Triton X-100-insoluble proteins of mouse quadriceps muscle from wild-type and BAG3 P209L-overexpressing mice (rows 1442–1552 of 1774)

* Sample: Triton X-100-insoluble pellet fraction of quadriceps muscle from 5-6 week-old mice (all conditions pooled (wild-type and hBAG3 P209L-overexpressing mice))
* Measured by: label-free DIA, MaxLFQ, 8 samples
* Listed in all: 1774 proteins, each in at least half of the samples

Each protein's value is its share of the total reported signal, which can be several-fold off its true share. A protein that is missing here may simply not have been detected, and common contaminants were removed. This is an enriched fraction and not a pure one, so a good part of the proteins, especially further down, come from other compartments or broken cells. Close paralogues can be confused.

symbol,accession,name,abundance (ppm),detected in,annotated in
Ppp2r3a,B2RXC8,3222402P14Rik protein,20,5/8,
Klhl33,A0A2I3BRZ3,Kelch-like 33,20,4/8,
Arhgef2,Q60875,Rho guanine nucleotide exchange factor 2,20,4/8,cytoplasm and cytoskeleton
Usp47,Q8BY87,Ubiquitin carboxyl-terminal hydrolase 47,20,7/8,cytoplasm
Mrpl38,Q8K2M0,Large ribosomal subunit protein mL38,20,4/8,mitochondrion
Nnt,Q61941,"NAD(P) transhydrogenase, mitochondrial",20,5/8,mitochondrion
Ufl1,Q8CCJ3,E3 UFM1-protein ligase 1,20,5/8,endoplasmic reticulum and cytoplasm
Snx4,Q91YJ2,Sorting nexin-4,20,4/8,early endosome and early endosome membrane
Vps52,Q8C754,Vacuolar protein sorting-associated protein 52 homolog,20,4/8,Golgi and endosome membrane
Alyref,O08583,THO complex subunit 4,20,5/8,nucleus and cytoplasm
Q9CYI0,Q9CYI0,Protein Njmu-R1,20,4/8,
Nup155,Q99P88,Nuclear pore complex protein Nup155,20,5/8,nucleus and nuclear pore complex
Ctnnb1,Q02248,Catenin beta-1,19,6/8,cytoplasm and nucleus
R3hdm4,Q4VBF2,R3H domain-containing protein 4,19,4/8,nucleus
Dsp,E9Q557,Desmoplakin,19,4/8,cell junction and desmosome
Gfpt1,P47856,Glutamine--fructose-6-phosphate aminotransferase [isomerizing] 1,19,4/8,
Snrpb/Snrpn,P27048,Small nuclear ribonucleoprotein-associated protein B,19,6/8,cytoplasm and cytosol
Mtmr6,Q8VE11,"Phosphatidylinositol-3,5-bisphosphate 3-phosphatase MTMR6",19,4/8,cytoplasm and endoplasmic reticulum
Arhgdia,Q99PT1,Rho GDP-dissociation inhibitor 1,19,4/8,cytoplasm
Arhgef7,Q9ES28,Rho guanine nucleotide exchange factor 7,19,4/8,cell junction and focal adhesion
Otub1,Q7TQI3,Ubiquitin thioesterase OTUB1,19,6/8,cytoplasm
Exd2,Q8VEG4,Exonuclease 3'-5' domain-containing protein 2,19,4/8,mitochondrion and nucleus
Vps37c,Q8R105,Vacuolar protein sorting-associated protein 37C,19,5/8,late endosome membrane
Paics,Q9DCL9,Bifunctional phosphoribosylaminoimidazole carboxylase/phosphoribosylaminoimidazole succinocarboxamide synthetase,19,5/8,
Arpc1b,Q9WV32,Actin-related protein 2/3 complex subunit 1B,19,5/8,cytoplasm and cytoskeleton
St3gal6,Q8VIB3,"Type 2 lactosamine alpha-2,3-sialyltransferase",19,5/8,Golgi
Ndufaf3,Q9JKL4,NADH dehydrogenase [ubiquinone] 1 alpha subcomplex assembly factor 3,19,4/8,nucleus and mitochondrion
Tmod3,Q9JHJ0,Tropomodulin-3,19,5/8,cytoplasm and cytoskeleton
Bcat2,O35855,"Branched-chain-amino-acid aminotransferase, mitochondrial",19,5/8,mitochondrion
Ubxn1,Q922Y1,UBX domain-containing protein 1,18,6/8,cytoplasm
Rps6ka3,P18654,Ribosomal protein S6 kinase alpha-3,18,5/8,nucleus and cytoplasm
Txnrd1,Q9JMH6,"Thioredoxin reductase 1, cytoplasmic",18,6/8,cytoplasm
Tspyl1,O88852,Testis-specific Y-encoded-like protein 1,18,4/8,nucleus and nucleolus
Bcas3,Q8CCN5,BCAS3 microtubule associated cell migration factor,18,4/8,nucleus and cytoplasm
Gtf2h4,O70422,General transcription factor IIH subunit 4,18,4/8,nucleus
Fxr2,Q9WVR4,RNA-binding protein FXR2,18,4/8,cytoplasm and cytoplasmic ribonucleoprotein granule
Adhfe1,Q8R0N6,"Hydroxyacid-oxoacid transhydrogenase, mitochondrial",18,5/8,mitochondrion
Fbxo25,Q9D2Y6,F-box only protein 25,18,4/8,nucleus
Rock2,P70336,Rho-associated protein kinase 2,18,5/8,cytoplasm and cell membrane
Ppp6r3,Q922D4,Serine/threonine-protein phosphatase 6 regulatory subunit 3,18,7/8,cytoplasm and nucleus
Uqcc2,Q9CQY6,Ubiquinol-cytochrome c reductase complex assembly factor 2,18,6/8,mitochondrion
Cab39,Q06138,Calcium-binding protein 39,18,8/8,cytoplasm
Rrbp1,Q99PL5,Ribosome-binding protein 1,18,7/8,endoplasmic reticulum
Srp68,Q8BMA6,Signal recognition particle subunit SRP68,18,5/8,cytoplasm and nucleus
Ddx17,Q501J6,Probable ATP-dependent RNA helicase DDX17,18,5/8,nucleus and nucleolus
Rheb,Q921J2,GTP-binding protein Rheb,18,4/8,endomembrane system and lysosome
Pgam5,Q8BX10,"Serine/threonine-protein phosphatase PGAM5, mitochondrial",18,5/8,mitochondrion
Eln,P54320,Elastin,18,6/8,secreted and extracellular space
Exoc4,O35382,Exocyst complex component 4,18,5/8,midbody and midbody ring
Son,Q9QX47,Protein SON,18,6/8,nucleus
Sf3b2,Q3UJB0,Splicing factor 3B subunit 2,18,7/8,nucleus
Nlrx1,Q3TL44,NLR family member X1,18,8/8,mitochondrion
Commd3,Q63829,COMM domain-containing protein 3,18,4/8,cytoplasm and nucleus
Rilpl1,Q9JJC6,RILP-like protein 1,18,4/8,cytoplasm and cytosol
Arpc2,Q9CVB6,Actin-related protein 2/3 complex subunit 2,17,5/8,cytoplasm and cytoskeleton
Pmpca,Q9DC61,Mitochondrial-processing peptidase subunit alpha,17,5/8,mitochondrion
Aamdc,Q8R0P4,Mth938 domain-containing protein,17,7/8,cytoplasm
Calu,O35887,Calumenin,17,5/8,endoplasmic reticulum and Golgi
Trappc9,Q3U0M1,Trafficking protein particle complex subunit 9,17,4/8,Golgi and endoplasmic reticulum
Ociad1,Q9CRD0,OCIA domain-containing protein 1,17,5/8,endosome
Arl8b,Q9CQW2,ADP-ribosylation factor-like protein 8B,17,5/8,late endosome membrane and lysosome
Dmpk,P54265,Myotonin-protein kinase,17,4/8,sarcoplasmic reticulum membrane and cell membrane
Dapk2,Q8VDF3,Death-associated protein kinase 2,17,4/8,cytoplasm and cytoplasmic vesicle
Cdc16,Q8R349,Cell division cycle protein 16 homolog,17,4/8,
Scrn3,Q3TMH2,Secernin-3,17,5/8,
Ruvbl1,P60122,RuvB-like 1,17,5/8,nucleus and nucleoplasm
Ipo7,Q9EPL8,Importin-7,17,6/8,cytoplasm and nucleus
Asb11,Q9CQ31,Ankyrin repeat and SOCS box protein 11,17,4/8,endoplasmic reticulum
Paat,Q9D2Q3,ATPase PAAT,17,4/8,cytoplasm and mitochondrion
Nicn1,Q9CQM0,Nicolin-1,17,4/8,nucleus
Mrps7,Q80X85,Small ribosomal subunit protein uS7m,17,6/8,mitochondrion
Eci2,Q9WUR2,Enoyl-CoA delta isomerase 2,16,4/8,mitochondrion and peroxisome
Napa,Q9DB05,Alpha-soluble NSF attachment protein,16,4/8,cell membrane
Las1l,A2BE28,Ribosomal biogenesis protein LAS1L,16,4/8,nucleus and nucleolus
Tns2,Q8CGB6,Tensin-2,16,7/8,cell junction and focal adhesion
Rilp,Q5ND29,Rab-interacting lysosomal protein,16,8/8,late endosome membrane and lysosome
Mief2,Q5NCS9,Mitochondrial dynamics protein MID49,16,4/8,mitochondrion
Btbd9,Q8C726,BTB/POZ domain-containing protein 9,16,4/8,
Tnfaip1,O70479,BTB/POZ domain-containing adapter for CUL3-mediated RhoA degradation protein 2,16,4/8,cytoplasm and nucleus
Dcaf11,Q91VU6,DDB1- and CUL4-associated factor 11,16,7/8,
Cdh5,P55284,Cadherin-5,16,7/8,cell junction and adherens junction
Smg7,Q5RJH6,Nonsense-mediated mRNA decay factor SMG7,16,4/8,cytoplasm and nucleus
Trim47,Q8C0E3,E3 ubiquitin-protein ligase TRIM47,16,4/8,cytoplasm and nucleus
Kif1b,Q60575,Kinesin-like protein KIF1B,16,5/8,cytoplasm and cytoskeleton
Ache,P21836,Acetylcholinesterase,16,4/8,synapse and secreted
Ptpmt1,Q66GT5,Phosphatidylglycerophosphatase and protein-tyrosine phosphatase 1,16,7/8,mitochondrion
Cnot11,Q9CWN7,CCR4-NOT transcription complex subunit 11,16,4/8,cytoplasm and nucleus
Glipr2,Q9CYL5,Golgi-associated plant pathogenesis-related protein 1,16,6/8,Golgi
Nek9,Q8K1R7,Serine/threonine-protein kinase Nek9,16,7/8,cytoplasm and nucleus
Ppp2r5d,Q7TNL5,Serine/threonine-protein phosphatase 2A 56 kDa regulatory subunit,16,7/8,
Ranbp10,Q6VN19,Ran-binding protein 10,16,4/8,cytoplasm and nucleus
Tmem143,Q8VD26,Transmembrane protein 143,16,8/8,membrane
Hacd1,Q9QY80,Very-long-chain (3R)-3-hydroxyacyl-CoA dehydratase 1,16,6/8,endoplasmic reticulum
Esyt1,Q3U7R1,Extended synaptotagmin-1,16,8/8,endoplasmic reticulum and cell membrane
Atp6v1d,P57746,V-type proton ATPase subunit D,16,4/8,membrane and cytoplasmic vesicle
Eml1,Q05BC3,Echinoderm microtubule-associated protein-like 1,16,8/8,cytoplasm and perinuclear region
Kyat1,Q8BTY1,Kynurenine--oxoglutarate transaminase 1,16,4/8,cytoplasm and cytosol
Snap47,Q8R570,Synaptosomal-associated protein 47,16,4/8,endomembrane system and cytoplasm
Polr2b,Q8CFI7,DNA-directed RNA polymerase II subunit RPB2,16,5/8,nucleus
Tfip11,Q9ERA6,Tuftelin-interacting protein 11,16,4/8,cytoplasm and nucleus
Spag9,Q58A65,C-Jun-amino-terminal kinase-interacting protein 4,16,6/8,cytoplasm and perinuclear region
Dera,Q91YP3,Deoxyribose-phosphate aldolase,16,4/8,cytoplasm and cytoplasmic granule
Sema3c,Q62181,Semaphorin-3C,16,5/8,secreted
Map2k7,Q8CE90,Dual specificity mitogen-activated protein kinase kinase 7,15,4/8,nucleus and cytoplasm
Copg1,Q9QZE5,Coatomer subunit gamma-1,15,8/8,cytoplasm and cytosol
Sec24c,G3X972,"Sec24-related gene family, member C (S. cerevisiae)",15,5/8,
Ttc38,A3KMP2,Tetratricopeptide repeat protein 38,15,6/8,
Vbp1,P61759,Prefoldin subunit 3,15,5/8,cytoplasm and nucleus
Pa2g4,P50580,Proliferation-associated protein 2G4,15,5/8,cytoplasm and nucleus
Mtm1,Q9Z2C5,Myotubularin,15,5/8,cytoplasm and cell membrane
Ruvbl2,Q9WTM5,RuvB-like 2,15,5/8,nucleus and nucleoplasm